# Fe-assimilating protein 1 (h43) in Chlamydomonas reinhardtii

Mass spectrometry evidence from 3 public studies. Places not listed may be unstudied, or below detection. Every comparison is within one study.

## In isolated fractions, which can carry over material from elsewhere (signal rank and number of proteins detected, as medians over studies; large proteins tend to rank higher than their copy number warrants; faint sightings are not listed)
  cultured cells, culture medium; #4 of 690 (1 study)
  cultured cells, extracellular vesicles; #200 of 1400 (1 study)

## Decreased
  cultures of Chlamydomonas reinhardtii low-starch strain CC-4325 sta1-1 grown in TAP medium; 0.2 M NaCl for 18 h vs onset of NaCl stress (0 h): 1.5x (n=2)